# Small molecules identified in raw lime fruit by LC-MS/MS

Raw lime was frozen, extracted with ethanol and analysed by reverse-phase liquid chromatography with tandem mass spectrometry in positive ion mode as part of a broad survey of foods. Compounds were named by matching their fragmentation spectra to reference libraries, so the list holds only the molecules that ionise well and have library spectra.

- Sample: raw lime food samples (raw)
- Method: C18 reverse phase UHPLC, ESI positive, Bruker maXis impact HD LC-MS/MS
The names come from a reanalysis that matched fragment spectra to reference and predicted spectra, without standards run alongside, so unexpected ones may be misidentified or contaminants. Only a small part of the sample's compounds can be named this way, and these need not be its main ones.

- 8-Geranyloxypsoralen
- Bergamottin
- Citric acid
- Citropten
- Feruloylputrescine
- Heraclenol
- Herniarin
- Isopimpinellin
- Oxypeucedanin
- Phenylalanine
- Sinapic acid
- Tetrahydroharman-3-carboxylic acid
- Tryptophan

Most identifications are coumarins and furanocoumarins such as bergamottin, isopimpinellin, oxypeucedanin and citropten, which are typical of lime peel oil and underlie the skin photosensitivity that limes can cause. Citric acid, the main acid of citrus juice, and feruloylputrescine, a hydroxycinnamic acid amide known from citrus, are also present.